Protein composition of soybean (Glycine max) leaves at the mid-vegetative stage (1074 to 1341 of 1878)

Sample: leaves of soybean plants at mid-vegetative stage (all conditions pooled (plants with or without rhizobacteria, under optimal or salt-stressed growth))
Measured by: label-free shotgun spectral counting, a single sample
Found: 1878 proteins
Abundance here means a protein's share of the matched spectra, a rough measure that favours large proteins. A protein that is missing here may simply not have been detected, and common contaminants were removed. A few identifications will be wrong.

Remorin C-terminal domain-containing protein (LOC100305501): 210 ppm; heme oxygenase (biliverdin-producing) (HO1): 190 ppm; NAD(P)H-quinone oxidoreductase subunit K, chloroplastic (ndhK): 190 ppm; ATP synthase subunit a, chloroplastic (atpI): 190 ppm; Pathosis-related protein 1 (PR1-8): 190 ppm; CSC1-like protein ERD4 (LOC100799097): 190 ppm; Peroxygenase 5 (LOC100799842): 190 ppm; glutamate--tRNA ligase (LOC100809656): 190 ppm; Peptidyl-prolyl cis-trans isomerase (LOC100779438): 190 ppm; Short-chain dehydrogenase/reductase (LOC100801677): 190 ppm; AIG1-type G domain-containing protein (LOC100777600): 190 ppm; Uncharacterized protein (LOC100801612): 190 ppm.
Rhodanese domain-containing protein (GLYMA_19G145800): 190 ppm; Tyrosinase copper-binding domain-containing protein (LOC100801754): 190 ppm; PGR5-like protein 1A, chloroplastic (LOC100810598): 190 ppm; Uncharacterized protein (LOC100775285): 190 ppm; MORF/ORRM1/DAG-like MORF domain-containing protein (LOC100795099): 190 ppm; RuBisCO large subunit-binding protein subunit alpha, chloroplastic (LOC100806471): 190 ppm; Tubulin beta chain (LOC100788253): 190 ppm; UDP-glucuronate decarboxylase (LOC100792879): 190 ppm; Uncharacterized protein (LOC100500331): 190 ppm; Fructose-bisphosphate aldolase (LOC100802732): 190 ppm; HMA domain-containing protein (GLYMA_20G187100): 190 ppm; NAC-A/B domain-containing protein (LOC100791967): 190 ppm.
Uncharacterized protein (GLYMA_16G040700): 190 ppm; Peroxidase (LOC106796332): 190 ppm; Trypsin inhibitor 26 kDa isoform (LOC100527742): 190 ppm; NADH dehydrogenase [ubiquinone] 1 beta subcomplex subunit 9 (LOC100305723): 190 ppm; 60S ribosomal protein L34 (LOC100305798): 190 ppm; Ferredoxin thioredoxin reductase alpha chain domain-containing protein (LOC100305930): 190 ppm; Protein HHL1, chloroplastic (LOC100306628): 190 ppm; 60S acidic ribosomal protein P3 (LOC100527385): 190 ppm; Proteasome subunit beta (LOC100808133): 190 ppm; Dirigent protein (LOC100817263): 190 ppm; Photosystem I reaction center subunit psaK, chloroplastic (LOC100785563): 190 ppm; UBC core domain-containing protein (GLYMA_19G197500): 190 ppm.
Aldehyde dehydrogenase family 7 member A1 (TP55): 190 ppm; spermidine synthase (LOC100792107): 190 ppm; uracil phosphoribosyltransferase (LOC100797953): 190 ppm; Peroxisomal and mitochondrial division factor 2 (GLYMA_02G287000): 190 ppm; Urease accessory protein G (EU3): 190 ppm; Uncharacterized protein (LOC100306108): 190 ppm; non-specific serine/threonine protein kinase (LOC100820096): 190 ppm; Uncharacterized protein (LOC100499915): 190 ppm; K Homology domain-containing protein (LOC100799901): 190 ppm; 20 kDa chaperonin, chloroplastic (LOC100804915): 190 ppm; Malic enzyme (LOC100784112): 190 ppm; Elongation factor Ts, mitochondrial (LOC100797166): 190 ppm.
Cell division cycle protein 48 homolog (CDC48): 190 ppm; 14-3-3-like protein C (GF14C): 190 ppm; Late-embryogenesis abundant protein 2 (LEA-2): 190 ppm; Enoyl reductase (ER) domain-containing protein (GLYMA_03G098900): 190 ppm; Carbonic anhydrase (LOC100803945): 190 ppm; Protein disulfide-isomerase (LOC100790223): 190 ppm; RRM domain-containing protein (LOC100796704): 190 ppm; Ketoreductase domain-containing protein (LOC100809416): 190 ppm; Dienelactone hydrolase domain-containing protein (LOC100803221): 190 ppm; Beta-galactosidase (GLYMA_08G111000): 190 ppm; cysteine desulfurase (LOC100500160): 190 ppm; Glutaredoxin (LOC100305517): 190 ppm.
MD-2-related lipid-recognition domain-containing protein (LOC100306050): 190 ppm; ERBB-3 BINDING PROTEIN 1 (LOC100781302): 190 ppm; Thioredoxin domain-containing protein (LOC100783648): 190 ppm; Glucose-6-phosphate isomerase (LOC100807719): 190 ppm; ACT domain-containing protein (LOC100812202): 190 ppm; Biotin carboxyl carrier protein of acetyl-CoA carboxylase (LOC100778244): 190 ppm; Bifunctional inhibitor/plant lipid transfer protein/seed storage helical domain-containing protein (LOC100797957): 190 ppm; Probable alanine--tRNA ligase, chloroplastic (LOC100817906): 190 ppm; Uncharacterized protein (LOC100500101): 190 ppm; HMA domain-containing protein (LOC100305469): 190 ppm; HMA domain-containing protein (LOC547569): 190 ppm; glutathione transferase (GST2): 190 ppm.
Ribosomal protein L15 (LOC100306052): 190 ppm; Fructose-1,6-bisphosphatase, chloroplastic (FBP): 190 ppm; Actin (LOC100799890): 190 ppm; Glyceraldehyde-3-phosphate dehydrogenase (LOC100806482): 190 ppm; Uncharacterized protein (LOC100796365): 190 ppm; Bifunctional inhibitor/plant lipid transfer protein/seed storage helical domain-containing protein (LOC100815286): 190 ppm; Pyruvate kinase (GLYMA_10G178900): 190 ppm; UDP-glucuronate decarboxylase (LOC100783463): 190 ppm; isoamylase (LOC100806342): 190 ppm; Short-chain dehydrogenase TIC 32, chloroplastic (LOC100796920): 190 ppm; EGF-like domain-containing protein (LOC100776184): 190 ppm; threonine--tRNA ligase (LOC100812652): 190 ppm.
GST C-terminal domain-containing protein (LOC100813447): 190 ppm; Translocase of chloroplast (LOC100782594): 190 ppm; Subtilisin-like protease (LOC100781249): 190 ppm; Uncharacterized protein (LOC100814402): 190 ppm; Uncharacterized protein (LOC100778906): 190 ppm; Uncharacterized protein (LOC100812416): 190 ppm; Cyclin delta-3 (LOC100809304): 190 ppm; W2 domain-containing protein (LOC100789838): 190 ppm; 26S proteasome regulatory subunit RPN7 (LOC100810692): 190 ppm; Armadillo-like repeats domain-containing protein (LOC100804019): 190 ppm; Uncharacterized protein (LOC100780000): 190 ppm; At4g15545-like C-terminal domain-containing protein (LOC100776071): 190 ppm.
Serine aminopeptidase S33 domain-containing protein (LOC100786089): 190 ppm; 40S ribosomal protein S7 (LOC100527642): 190 ppm; Small ribosomal subunit protein uS2c (rps2): 190 ppm; Lipoyl-binding domain-containing protein (LOC100809495): 190 ppm; Amidase domain-containing protein (LOC100807674): 190 ppm; RRM domain-containing protein (LOC100820344): 190 ppm; acetylglutamate kinase (LOC100814183): 190 ppm; Nucleoside phosphorylase domain-containing protein (GLYMA_06G005600): 190 ppm; NADH-cytochrome b5 reductase (LOC100781191): 190 ppm; Glucose-methanol-choline oxidoreductase N-terminal domain-containing protein (LOC100796752): 190 ppm; Rhodanese domain-containing protein (LOC100797443): 190 ppm; BolA-like protein (LOC100306682): 190 ppm.
Glycosyltransferase subfamily 4-like N-terminal domain-containing protein (LOC100780899): 190 ppm; Glutamate--cysteine ligase (GLYMA_08G014300): 160 ppm; Coatomer subunit gamma (LOC100789362): 160 ppm; Superoxide dismutase [Fe], chloroplastic (SODB): 160 ppm; Aquaporin PIP2-4 (PIP2-4): 160 ppm; Cytochrome b-c1 complex subunit 6 (GLYMA_15G050500): 160 ppm; Uncharacterized protein (LOC100305508): 160 ppm; Uncharacterized protein (LOC100306344): 160 ppm; WPP domain-containing protein (LOC100782080): 160 ppm; Fructose-1,6-bisphosphatase, cytosolic (LOC100815943): 160 ppm; REF/SRPP-like protein (LOC100816931): 160 ppm; NADP-dependent oxidoreductase domain-containing protein (LOC100783464): 160 ppm.
MLP-like protein 28-like (msg): 160 ppm; GDP-L-fucose synthase (LOC100793356): 160 ppm; Diphosphomevalonate decarboxylase (LOC100800990): 160 ppm; Uncharacterized protein (LOC100800588): 160 ppm; Rubredoxin-like domain-containing protein (LOC100816088): 160 ppm; DUF3119 family protein (GLYMA_13G167300): 160 ppm; Small ribosomal subunit protein uS7cz/uS7cy (rps7-A): 160 ppm; Small ribosomal subunit protein bS16c (rps16): 160 ppm; 3-hydroxyacyl-[acyl-carrier-protein] dehydratase (LOC100790839): 160 ppm; Uncharacterized protein (LOC100795224): 160 ppm; F1F0-ATPase inhibitor protein (LOC100782407): 160 ppm; DUF7148 domain-containing protein (LOC100798808): 160 ppm.
PLAT domain-containing protein (LOC100797102): 160 ppm; Chlorophyll a-b binding protein, chloroplastic (LOC100812066): 160 ppm; Photosynthetic NDH subunit of subcomplex B 1, chloroplastic (LOC100803710): 160 ppm; Uncharacterized protein (LOC100784070): 160 ppm; UspA domain-containing protein (LOC100817735): 160 ppm; Lipoxygenase (lox7): 160 ppm; Tubulin beta chain (LOC100798849): 160 ppm; oligopeptidase A (LOC100780377): 160 ppm; EF1Bgamma class glutathione S-transferase (EF1BGAMMA3): 160 ppm; Seed maturation protein PM37 (PM37): 160 ppm; Uncharacterized protein (LOC100527245): 160 ppm; Phosphoribulokinase/uridine kinase domain-containing protein (LOC100806896): 160 ppm.
Importin N-terminal domain-containing protein (LOC100818831): 160 ppm; Small ribosomal subunit protein uS17c (GLYMA_13G357200): 160 ppm; Enoyl reductase (ER) domain-containing protein (LOC100791559): 160 ppm; Uncharacterized protein (LOC100306288): 160 ppm; Phytocyanin domain-containing protein (LOC100789844): 160 ppm; glucose-6-phosphate 1-epimerase (LOC100801977): 160 ppm; Phytoene dehydrogenase (LOC100127420): 160 ppm; Large ribosomal subunit protein eL24 (LOC100499720): 160 ppm; Sm-like protein LSM2 (LOC102665888): 160 ppm; Gibberellin-regulated protein 9 (GASA9): 160 ppm; RRM domain-containing protein (LOC100799124): 160 ppm; RRM domain-containing protein (LOC100820203): 160 ppm.
Protein CutA, chloroplastic (LOC100792337): 160 ppm; Low-density receptor-like protein (LOC100305891): 160 ppm; Lil3 protein (LOC100789538): 160 ppm; Nucleoid-associated protein (GLYMA_06G225800): 160 ppm; Acireductone dioxygenase (LOC100812492): 160 ppm; Uncharacterized protein (LOC100775621): 160 ppm; Importin N-terminal domain-containing protein (LOC100802384): 160 ppm; Sec-independent protein translocase protein TATA, chloroplastic (LOC100306385): 160 ppm; MBD domain-containing protein (LOC100813840): 160 ppm; sulfate adenylyltransferase (LOC100805275): 160 ppm; Aminopeptidase (LOC100798014): 160 ppm; PsbP C-terminal domain-containing protein (LOC100812488): 160 ppm.
Spermatogenesis-associated protein 20-like TRX domain-containing protein (LOC100777751): 160 ppm; Acyl-coenzyme A oxidase (LOC100790627): 160 ppm; glucan endo-1,3-beta-D-glucosidase (LOC100775292): 160 ppm; phosphoribosylformylglycinamidine synthase (LOC100818572): 160 ppm; Dynamin-related protein 5A (Q39828): 160 ppm; S-formylglutathione hydrolase (LOC100796669): 160 ppm; Pyruvate kinase, cytosolic isozyme (Q42806): 160 ppm; NAD-dependent epimerase/dehydratase domain-containing protein (LOC100781477): 160 ppm; ubiquitinyl hydrolase 1 (LOC100800328): 160 ppm; Fe2OG dioxygenase domain-containing protein (LOC100813145): 160 ppm; Prefoldin subunit 1 (LOC100499735): 160 ppm; Branched-chain-amino-acid aminotransferase (LOC100798328): 160 ppm.
DUF760 domain-containing protein (LOC100815202): 160 ppm; Ferredoxin--NADP reductase, chloroplastic (LOC100807968): 160 ppm; Eukaryotic translation initiation factor 3 subunit H (LOC100795273): 160 ppm; FAD-binding domain-containing protein (LOC100787671): 160 ppm; indole-3-glycerol-phosphate synthase (LOC100790882): 160 ppm; DUF538 family protein (LOC100306660): 160 ppm; 3-hydroxyisobutyryl-CoA hydrolase (LOC100815230): 160 ppm; RRM domain-containing protein (LOC100783362): 160 ppm; Pyrophosphate--fructose 6-phosphate 1-phosphotransferase subunit alpha (LOC100819847): 160 ppm; acetylornithine transaminase (LOC100797501): 160 ppm; 30S ribosomal protein S8, chloroplastic (GLYMA_15G102600): 160 ppm; Protein TIC 40, chloroplastic (LOC100790904): 160 ppm.
Protein TIC 214 (TIC214): 160 ppm; hydroxyacylglutathione hydrolase (GLYII-8): 160 ppm; Uncharacterized protein (LOC100801208): 160 ppm; Mce/MlaD domain-containing protein (LOC100792380): 160 ppm; Carboxymethylenebutenolidase homolog (LOC100796954): 160 ppm; NADH dehydrogenase [ubiquinone] iron-sulfur protein 3 (nad9): 160 ppm; V-type proton ATPase subunit a (LOC100783125): 160 ppm; PCI domain-containing protein (LOC100803720): 160 ppm; fructose-bisphosphatase (LOC100787135): 160 ppm; Phosphotransferase (LOC100808324): 160 ppm; Mitogen-activated protein kinase (GLYMA_07G206200): 160 ppm; Fe-S metabolism associated domain-containing protein (LOC100779254): 160 ppm.
Enoyl reductase (ER) domain-containing protein (LOC100797559): 160 ppm; Importin N-terminal domain-containing protein (LOC100785130): 160 ppm; Uncharacterized protein (LOC100818476): 160 ppm; acid phosphatase (GLYMA_12G086800): 160 ppm; Clathrin heavy chain (LOC100802224): 160 ppm; Puromycin-sensitive aminopeptidase (LOC100775476): 160 ppm; Uncharacterized protein (LOC100806389): 160 ppm; 4-hydroxy-4-methyl-2-oxoglutarate aldolase (LOC100500691): 160 ppm; Legume lectin domain-containing protein (LOC100305701): 160 ppm; Alpha-L-fucosidase (LOC100805853): 160 ppm; Tyrosinase copper-binding domain-containing protein (LOC100798184): 160 ppm; Peroxidase (LOC100804829): 160 ppm.
40S ribosomal protein S24 (LOC100802918): 160 ppm; eRF1/Pelota-like N-terminal domain-containing protein (GLYMA_09G166000): 160 ppm; Uncharacterized protein (LOC100811217): 160 ppm; Subtilisin-like protease (LOC100776647): 160 ppm; ornithine carbamoyltransferase (LOC100796780): 160 ppm; Ribosomal protein eL8/eL30/eS12/Gadd45 domain-containing protein (LOC100305817): 160 ppm; DM2 domain-containing protein (LOC100306198): 160 ppm; VOC domain-containing protein (LOC100306467): 160 ppm; DEK-C domain-containing protein (LOC100813123): 160 ppm; Eukaryotic translation initiation factor 3 subunit K (LOC100306445): 160 ppm; DUF642 domain-containing protein (LOC100804119): 160 ppm; Fibrillarin (LOC100789137): 160 ppm.
Pyruvate dehydrogenase E1 component subunit alpha (LOC100793091): 160 ppm; NADP-dependent oxidoreductase domain-containing protein (LOC100807798): 160 ppm; Phenylalanine ammonia-lyase (PAL2.1): 160 ppm; Stromal processing peptidase, chloroplastic (LOC100809828): 160 ppm; DUF1731 domain-containing protein (GLYMA_11G110000): 160 ppm; Inosine-5'-monophosphate dehydrogenase (IMPDH1): 160 ppm; Plastidal glycolate/glycerate translocator 1, chloroplastic (LOC100775540): 160 ppm; ThiC-associated domain-containing protein (LOC100787350): 160 ppm; RRM domain-containing protein (LOC100793209): 160 ppm; NAD-dependent epimerase/dehydratase domain-containing protein (LOC100816616): 160 ppm; Protease Do-like PDZ domain-containing protein (LOC100796340): 160 ppm; Proliferating cell nuclear antigen (P22177): 160 ppm.
Tryptophan synthase (LOC100792812): 160 ppm; Isopropylmalate dehydrogenase-like domain-containing protein (LOC100800050): 160 ppm; Glycoside hydrolase family 19 catalytic domain-containing protein (LOC100799642): 160 ppm; VHS domain-containing protein (LOC100793134): 130 ppm; NTF2 domain-containing protein (LOC100777334): 130 ppm; Cytochrome b-c1 complex subunit Rieske, mitochondrial (LOC100799135): 130 ppm; Strictosidine synthase conserved region domain-containing protein (LOC100778397): 130 ppm; 40S ribosomal protein S28 (LOC100818200): 130 ppm; Alpha-L-arabinofuranosidase B arabinose-binding domain-containing protein (LOC100781521): 130 ppm; Glycosyltransferase (LOC100778995): 130 ppm; Hydroxymethylglutaryl-CoA synthase (LOC100782595): 130 ppm; Tetratricopeptide SHNi-TPR domain-containing protein (LOC100789496): 130 ppm.
4Fe-4S ferredoxin-type domain-containing protein (LOC100306645): 130 ppm; Eukaryotic translation initiation factor 3 subunit D (LOC100799613): 130 ppm; Long-chain-fatty-acid--CoA ligase (LOC100301904): 130 ppm; Rieske domain-containing protein (GLYMA_01G231900): 130 ppm; NADP-dependent oxidoreductase domain-containing protein (LOC100799703): 130 ppm; Sec-independent protein translocase protein TATB, chloroplastic (LOC100781301): 130 ppm; glutathione transferase (GSTT1): 130 ppm; NADH dehydrogenase [ubiquinone] iron-sulfur protein 2 (nad7): 130 ppm; Uncharacterized protein (LOC100820359): 130 ppm; Large ribosomal subunit protein bL20c (rpl20): 130 ppm; Glucan endo-1,3-beta-glucosidase (Q03773): 130 ppm; Stearoyl-[acyl-carrier-protein] 9-desaturase, chloroplastic (ACPD): 130 ppm.
glutathione transferase (GSTZ3): 130 ppm; Chloroplast stromal protein BFA3 (WBb225L1.3): 130 ppm; PLAT domain-containing protein (LOC100793024): 130 ppm; ArsA/GET3 Anion-transporting ATPase-like domain-containing protein (LOC100811603): 130 ppm.